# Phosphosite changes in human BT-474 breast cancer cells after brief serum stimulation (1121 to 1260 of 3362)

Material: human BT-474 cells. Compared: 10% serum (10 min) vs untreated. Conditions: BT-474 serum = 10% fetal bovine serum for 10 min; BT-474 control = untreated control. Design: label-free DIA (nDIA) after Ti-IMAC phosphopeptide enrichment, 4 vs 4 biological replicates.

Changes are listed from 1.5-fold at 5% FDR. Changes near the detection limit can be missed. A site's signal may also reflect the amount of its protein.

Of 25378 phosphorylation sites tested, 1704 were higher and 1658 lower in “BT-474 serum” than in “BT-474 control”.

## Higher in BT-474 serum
SOSS complex subunit C (INIP S50) [Q9NRY2]: 4.9×, 4/4 agree, q=0.04; Nuclear pore complex protein Nup214 (NUP214 S537) [P35658]: 4.9×, 4/4 agree, q=0.002; ETS translocation variant 3 (ETV3 T161) [P41162]: 4.9×, 4/4 agree, q=0.001; Histone-lysine N-methyltransferase 2C (KMT2C S2068) [Q8NEZ4]: 4.9×, 4/4 agree, q=0.0001; Leucine zipper protein 1 (LUZP1 T679) [Q86V48]: 4.9×, 4/4 agree, q=0.002; Lysine-specific demethylase 2A (KDM2A T713) [Q9Y2K7]: 4.9×, 4/4 agree, q=0.02; Cdc42 effector protein 4 (CDC42EP4 S174) [Q9H3Q1]: 4.8×, 4/4 agree, q=8e-05; Protein phosphatase 1 regulatory subunit 12A (PPP1R12A T406) [O14974]: 4.8×, 4/4 agree, q=0.008; Rho GTPase-activating protein 39 (ARHGAP39 S251) [Q9C0H5]: 4.8×, 4/4 agree, q=8e-05; General transcription factor 3C polypeptide 2 (GTF3C2 S893) [Q8WUA4]: 4.8×, 4/4 agree, q=0.04; Beta/gamma crystallin domain-containing protein 1 (CRYBG1 S427) [Q9Y4K1]: 4.8×, 4/4 agree, q=8e-05; RELT-like protein 1 (RELL1 S161) [Q8IUW5]: 4.8×, 4/4 agree, q=0.0009; RELT-like protein 1 (RELL1 S157) [Q8IUW5]: 4.8×, 4/4 agree, q=0.0009; Endoplasmic reticulum junction formation protein lunapark (LNPK S194) [Q9C0E8]: 4.8×, 4/4 agree, q=0.0001; GRAM domain-containing protein 2B (GRAMD2B S44) [Q96HH9]: 4.8×, 4/4 agree, q=0.002; Cell division cycle 5-like protein (CDC5L T404) [Q99459]: 4.8×, 4/4 agree, q=0.002; Inactive tyrosine-protein kinase PEAK1 (PEAK1 S495) [Q9H792]: 4.8×, 4/4 agree, q=0.05; Regulation of nuclear pre-mRNA domain-containing protein 2 (RPRD2 S1068) [Q5VT52]: 4.8×, 4/4 agree, q=0.02.
SH3 and multiple ankyrin repeat domains protein 2 (SHANK2 S1765) [Q9UPX8]: 4.7×, 4/4 agree, q=0.0002; Guanine nucleotide exchange factor VAV3 (VAV3 S786) [Q9UKW4]: 4.7×, 4/4 agree, q=0.009; Tensin-1 (TNS1 S1045) [Q9HBL0]: 4.7×, 4/4 agree, q=0.0003; Tensin-1 (TNS1 S1040) [Q9HBL0]: 4.7×, 4/4 agree, q=0.0003; E1A-binding protein p400 (EP400 S721) [Q96L91]: 4.7×, 4/4 agree, q=0.05; Cyclin-dependent kinase-like 5 (CDKL5 S407) [O76039]: 4.7×, 4/4 agree, q=0.0007; Phosphatidylinositol-binding clathrin assembly protein (PICALM S311) [Q13492]: 4.7×, 4/4 agree, q=0.02; E3 SUMO-protein ligase RanBP2 (RANBP2 S1773) [P49792]: 4.7×, 4/4 agree, q=0.01; Rho guanine nucleotide exchange factor 2 (ARHGEF2 S960) [Q92974]: 4.7×, 4/4 agree, q=0.009; DNA (cytosine-5)-methyltransferase 1 (DNMT1 S143) [P26358]: 4.7×, 4/4 agree, q=8e-05; Nuclear pore complex protein Nup50 (NUP50 S315) [Q9UKX7]: 4.6×, 4/4 agree, q=0.03; Lysine-specific demethylase 2B (KDM2B S832) [Q8NHM5]: 4.6×, 4/4 agree, q=0.002; Protein Wiz (WIZ S1314) [O95785]: 4.6×, 4/4 agree, q=0.02; Neogenin (NEO1 S1272) [Q92859]: 4.6×, 4/4 agree, q=0.002; Protein FAM83B (FAM83B T583) [Q5T0W9]: 4.6×, 4/4 agree, q=0.006; Protein Shroom3 (SHROOM3 S963) [Q8TF72]: 4.6×, 4/4 agree, q=0.03; Nck-associated protein 5 (NCKAP5 S1469) [O14513]: 4.5×, 4/4 agree, q=0.002; Nucleoprotein TPR (TPR T2137) [P12270]: 4.5×, 4/4 agree, q=0.005.
Protein Shroom2 (SHROOM2 S1022) [Q13796]: 4.5×, 4/4 agree, q=0.04; U2 snRNP-associated SURP motif-containing protein (U2SURP S63) [O15042]: 4.5×, 4/4 agree, q=0.05; RalBP1-associated Eps domain-containing protein 1 (REPS1 T544) [Q96D71]: 4.5×, 4/4 agree, q=0.05; Choline/ethanolamine transporter FLVCR1 (FLVCR1 T69) [Q9Y5Y0]: 4.5×, 4/4 agree, q=0.008; Sodium-dependent phosphate transporter 1 (SLC20A1 Y421) [Q8WUM9]: 4.5×, 4/4 agree, q=0.04; Beta/gamma crystallin domain-containing protein 1 (CRYBG1 S1133) [Q9Y4K1]: 4.5×, 4/4 agree, q=9e-05; Zinc finger protein 587 (ZNF587 T347) [Q96SQ5]: 4.4×, 4/4 agree, q=0.02; Kinesin-like protein KIF18B (KIF18B S662) [Q86Y91]: 4.4×, 4/4 agree, q=0.0005; CDKN2A-interacting protein (CDKN2AIP S131) [Q9NXV6]: 4.4×, 4/4 agree, q=0.009; PH-interacting protein (PHIP S674) [Q8WWQ0]: 4.4×, 4/4 agree, q=3e-05; Protein Shroom3 (SHROOM3 S1275) [Q8TF72]: 4.4×, 4/4 agree, q=0.009; Fibrosin-1-like protein (FBRSL1 S487) [Q9HCM7]: 4.4×, 4/4 agree, q=0.0004; Lipid droplet-regulating VLDL assembly factor AUP1 (AUP1 S292) [Q9Y679]: 4.4×, 4/4 agree, q=0.02; Ubiquitin-associated protein 2-like (UBAP2L T844) [Q14157]: 4.4×, 4/4 agree, q=7e-05; Phosphatidylinositol-3,5-bisphosphate 3-phosphatase MTMR14 (MTMR14 S514) [Q8NCE2]: 4.4×, 4/4 agree, q=0.007; Rho GTPase-activating protein 35 (ARHGAP35 S1070) [Q9NRY4]: 4.4×, 4/4 agree, q=0.002; E3 ubiquitin-protein ligase TRIM13 (TRIM13 S275) [O60858]: 4.4×, 4/4 agree, q=0.03; Katanin-interacting protein (KATNIP S790) [O60303]: 4.4×, 4/4 agree, q=0.01.
Ras-associated and pleckstrin homology domains-containing protein 1 (RAPH1 S853) [Q70E73]: 4.4×, 4/4 agree, q=0.0007; Interleukin-1 receptor-associated kinase 1 (IRAK1 S110) [P51617]: 4.3×, 4/4 agree, q=0.02; Ras-associated and pleckstrin homology domains-containing protein 1 (RAPH1 S933) [Q70E73]: 4.3×, 4/4 agree, q=0.008; Serine/threonine-protein kinase Nek9 (NEK9 S827) [Q8TD19]: 4.3×, 4/4 agree, q=0.002; Phosphatidylserine lipase ABHD16A (ABHD16A T32) [O95870]: 4.3×, 4/4 agree, q=3e-05; PR domain zinc finger protein 2 (PRDM2 S421) [Q13029]: 4.3×, 4/4 agree, q=0.0001; HMG box transcription factor BBX (BBX T578) [Q8WY36]: 4.3×, 4/4 agree, q=0.01; Ras GTPase-activating-like protein IQGAP2 (IQGAP2 S16) [Q13576]: 4.3×, 4/4 agree, q=0.0004; Lysine-specific demethylase 3B (KDM3B S798) [Q7LBC6]: 4.3×, 4/4 agree, q=4e-05; Band 4.1-like protein 1 (EPB41L1 T30) [Q9H4G0]: 4.2×, 4/4 agree, q=0.001; CDKN2A-interacting protein (CDKN2AIP S151) [Q9NXV6]: 4.2×, 4/4 agree, q=0.03; Histone-lysine N-methyltransferase 2B (KMT2B S1887) [Q9UMN6]: 4.2×, 4/4 agree, q=0.008; Probable ATP-dependent RNA helicase DDX17 (DDX17 S571) [Q92841]: 4.2×, 4/4 agree, q=0.002; Protein DDI1 homolog 2 (DDI2 S194) [Q5TDH0]: 4.2×, 4/4 agree, q=0.0005; DIS3-like exonuclease 2 (DIS3L2 T505) [Q8IYB7]: 4.2×, 4/4 agree, q=0.03; Sister chromatid cohesion protein PDS5 homolog A (PDS5A S1187) [Q29RF7]: 4.2×, 4/4 agree, q=0.006.

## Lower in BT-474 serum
Anillin (ANLN S225) [Q9NQW6]: 4.6×, 4/4 agree, q=0.0007; Centrosomal protein of 295 kDa (CEP295 S1637) [Q9C0D2]: 4.6×, 4/4 agree, q=0.01; Calcium/calmodulin-dependent protein kinase kinase 2 (CAMKK2 S114) [Q96RR4]: 4.6×, 4/4 agree, q=0.001; Exophilin-5 (EXPH5 S991) [Q8NEV8]: 4.6×, 4/4 agree, q=0.0007; Actin-related protein 3 (ACTR3 S322) [P61158]: 4.6×, 4/4 agree, q=0.02; Zinc finger protein 40 (HIVEP1 S698) [P15822]: 4.6×, 4/4 agree, q=0.02; Thymosin beta-4 (TMSB4X T34) [P62328]: 4.5×, 4/4 agree, q=0.0004; Rho guanine nucleotide exchange factor 16 (ARHGEF16 S129) [Q5VV41]: 4.5×, 4/4 agree, q=0.03; Ladinin-1 (LAD1 S480) [O00515]: 4.5×, 4/4 agree, q=0.003; Serine/threonine-protein kinase WNK1 (WNK1 S170) [Q9H4A3]: 4.5×, 4/4 agree, q=0.0003; GRB10-interacting GYF protein 1 (GIGYF1 S137) [O75420]: 4.5×, 4/4 agree, q=0.008; CDK5 and ABL1 enzyme substrate 2 (CABLES2 S130) [Q9BTV7]: 4.5×, 4/4 agree, q=0.02; ADP-ribosylation factor GTPase-activating protein 2 (ARFGAP2 S513) [Q8N6H7]: 4.5×, 4/4 agree, q=0.02; Rho guanine nucleotide exchange factor TIAM1 (TIAM1 T1405) [Q13009]: 4.5×, 4/4 agree, q=0.0006; Myocardin-related transcription factor B (MRTFB T108) [Q9ULH7]: 4.5×, 4/4 agree, q=0.02; SH3 and multiple ankyrin repeat domains protein 2 (SHANK2 S509) [Q9UPX8]: 4.5×, 4/4 agree, q=4e-05; Small nuclear ribonucleoprotein Sm D2 (SNRPD2 S105) [P62316]: 4.5×, 4/4 agree, q=0.04; Pleckstrin homology domain-containing family G member 3 (PLEKHG3 S759) [A1L390]: 4.4×, 4/4 agree, q=0.005; Adenomatous polyposis coli protein (APC S2374) [P25054]: 4.4×, 4/4 agree, q=0.02.
Myb-related protein B (MYBL2 T538) [P10244]: 4.4×, 4/4 agree, q=0.002; Ubiquitin-associated protein 1 (UBAP1 T112) [Q9NZ09]: 4.4×, 4/4 agree, q=0.02; Msx2-interacting protein (SPEN S770) [Q96T58]: 4.4×, 4/4 agree, q=0.009; Transcription factor 12 (TCF12 S116) [Q99081]: 4.4×, 4/4 agree, q=0.01; Disks large homolog 5 (DLG5 S932) [Q8TDM6]: 4.4×, 4/4 agree, q=0.0003; Jouberin (AHI1 S960) [Q8N157]: 4.4×, 4/4 agree, q=0.006; Histone acetyltransferase KAT7 (KAT7 S56) [O95251]: 4.4×, 4/4 agree, q=0.02; Tyrosine-protein kinase ABL2 (ABL2 S655) [P42684]: 4.4×, 4/4 agree, q=0.002; SRC kinase signaling inhibitor 1 (SRCIN1 S53) [Q9C0H9]: 4.4×, 4/4 agree, q=0.01; Transcription factor HIVEP2 (HIVEP2 S314) [P31629]: 4.4×, 4/4 agree, q=0.001; Guanine nucleotide-binding protein-like 1 (GNL1 S68) [P36915]: 4.4×, 4/4 agree, q=0.0009; Tumor protein D54 (TPD52L2 T163) [O43399]: 4.4×, 4/4 agree, q=0.009; Catenin alpha-1 (CTNNA1 S453) [P35221]: 4.3×, 4/4 agree, q=0.02; Mitogen-activated protein kinase kinase kinase 7 (MAP3K7 S430) [O43318]: 4.3×, 4/4 agree, q=0.02; Polyadenylate-binding protein 1 (PABPC1 S237) [P11940]: 4.3×, 4/4 agree, q=0.001; Rap guanine nucleotide exchange factor 6 (RAPGEF6 S1494) [Q8TEU7]: 4.3×, 4/4 agree, q=0.003; Activating signal cointegrator 1 (TRIP4 T327) [Q15650]: 4.3×, 4/4 agree, q=0.002; Protein FAM83H (FAM83H S691) [Q6ZRV2]: 4.3×, 4/4 agree, q=0.0002; Poly(ADP-ribose) glycohydrolase (PARG S286) [Q86W56]: 4.3×, 4/4 agree, q=0.001.
Anaphase-promoting complex subunit 2 (ANAPC2 S218) [Q9UJX6]: 4.3×, 4/4 agree, q=0.009; 182 kDa tankyrase-1-binding protein (TNKS1BP1 S437) [Q9C0C2]: 4.3×, 4/4 agree, q=1e-05; Protein kinase C delta type (PRKCD T218) [Q05655]: 4.2×, 4/4 agree, q=0.0006; Palmitoyltransferase ZDHHC14 (ZDHHC14 S473) [Q8IZN3]: 4.2×, 4/4 agree, q=0.0008; Regulator of telomere elongation helicase 1 (RTEL1 S791) [Q9NZ71]: 4.2×, 4/4 agree, q=0.04; FERM, ARHGEF and pleckstrin domain-containing protein 1 (FARP1 S433) [Q9Y4F1]: 4.2×, 4/4 agree, q=0.02; EF-hand calcium-binding domain-containing protein 4A (CRACR2B S174) [Q8N4Y2]: 4.2×, 4/4 agree, q=0.001; Protein lin-54 homolog (LIN54 S667) [Q6MZP7]: 4.2×, 4/4 agree, q=0.002; ATP-dependent RNA helicase DDX3X (DDX3X S606) [O00571]: 4.2×, 4/4 agree, q=0.0007; DNA polymerase zeta catalytic subunit (REV3L S2174) [O60673]: 4.2×, 4/4 agree, q=0.03; Segment polarity protein dishevelled homolog DVL-3 (DVL3 S48) [Q92997]: 4.2×, 4/4 agree, q=0.02; TRAF-type zinc finger domain-containing protein 1 (TRAFD1 S470) [O14545]: 4.2×, 4/4 agree, q=0.002; Zinc finger CCCH-type antiviral protein 1 (ZC3HAV1 T375) [Q7Z2W4]: 4.2×, 4/4 agree, q=0.005; Rho GTPase-activating protein 12 (ARHGAP12 S149) [Q8IWW6]: 4.2×, 4/4 agree, q=0.04; Death-inducer obliterator 1 (DIDO1 T1469) [Q9BTC0]: 4.2×, 4/4 agree, q=0.006; GRB2-associated-binding protein 1 (GAB1 S651) [Q13480]: 4.2×, 4/4 agree, q=0.02; La-related protein 4 (LARP4 S647) [Q71RC2]: 4.2×, 4/4 agree, q=0.009; Zinc finger transcription factor Trps1 (TRPS1 Y806) [Q9UHF7]: 4.2×, 4/4 agree, q=0.04; Zinc finger protein 40 (HIVEP1 S476) [P15822]: 4.1×, 4/4 agree, q=0.004.
Rho guanine nucleotide exchange factor 12 (ARHGEF12 S599) [Q9NZN5]: 4.1×, 4/4 agree, q=0.0005; SH2/SH3 adapter protein NCK1 (NCK1 S91) [P16333]: 4.1×, 4/4 agree, q=0.04; Utrophin (UTRN S2213) [P46939]: 4.1×, 4/4 agree, q=0.01; Septin-9 (SEPTIN9 S111) [Q9UHD8]: 4.1×, 4/4 agree, q=0.0003; Tyrosine-protein phosphatase non-receptor type 3 (PTPN3 T376) [P26045]: 4.1×, 4/4 agree, q=0.004; Receptor expression-enhancing protein 4 (REEP4 S160) [Q9H6H4]: 4.1×, 4/4 agree, q=0.01; Pleckstrin homology domain-containing family A member 2 (PLEKHA2 S314) [Q9HB19]: 4.1×, 4/4 agree, q=0.001; Supervillin (SVIL S1088) [O95425]: 4.1×, 4/4 agree, q=0.003; B-cell CLL/lymphoma 9-like protein (BCL9L S705) [Q86UU0]: 4.1×, 4/4 agree, q=0.0007; Geminin (GMNN S85) [O75496]: 4.1×, 4/4 agree, q=0.01; Prickle-like protein 2 (PRICKLE2 S731) [Q7Z3G6]: 4.1×, 4/4 agree, q=0.009; Mitochondrial import receptor subunit TOM34 (TOMM34 S45) [Q15785]: 4×, 4/4 agree, q=0.05; SRC kinase signaling inhibitor 1 (SRCIN1 S857) [Q9C0H9]: 4×, 4/4 agree, q=0.002.